Title: Smim14, Small integral membrane protein 14 in Mus musculus

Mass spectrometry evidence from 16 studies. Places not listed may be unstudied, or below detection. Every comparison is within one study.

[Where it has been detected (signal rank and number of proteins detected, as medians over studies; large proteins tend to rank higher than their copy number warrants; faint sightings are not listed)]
ovary | rank 3900 of 7900 (1 study)
pancreatic cancer cells | rank 3900 of 7100 (1 study)
testis | rank 4800 of 8400 (1 study)
colon epithelial cells | rank 4700 of 7700 (1 study)
cortical neurons | rank 4600 of 6900 (1 study)
liver | rank 5100 of 7600 (4 studies, 2400 to 5800)
intestinal epithelial cells | rank 5000 of 7300 (1 study)
colon | rank 5900 of 9400 (2 studies, 5600 to 6200)
kidney glomerulus | rank 6100 of 8800 (1 study)

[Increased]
wild-type Citrobacter rodentium infection vs uninfected [intestinal epithelial cells isolated from the colon of mice]: 1.3x (n=2)
450 mOsm/l medium vs 350 mOsm/l control, both at 37 °C [quiescent primary lung fibroblasts from mice, grown to confluence in culture]: 1.3x (n=2)
4 weeks vs 1 week of age [spleen of C57BL/6J mice]: 2.5x (n=10)